**SERPINA7, Serpin family A member 7, Equus caballus [F6ZRF6]**

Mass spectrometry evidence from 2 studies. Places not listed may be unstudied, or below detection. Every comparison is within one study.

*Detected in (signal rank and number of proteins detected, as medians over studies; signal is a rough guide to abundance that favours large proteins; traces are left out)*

right atrium: no. 1300 of 3000 (1 study)
left atrium: no. 1400 of 3100 (1 study)
left ventricle: no. 1700 of 2700 (1 study)

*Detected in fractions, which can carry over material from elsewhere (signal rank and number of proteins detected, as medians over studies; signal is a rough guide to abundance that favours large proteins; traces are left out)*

blood plasma, depleted of abundant proteins: no. 110 of 930 (1 study)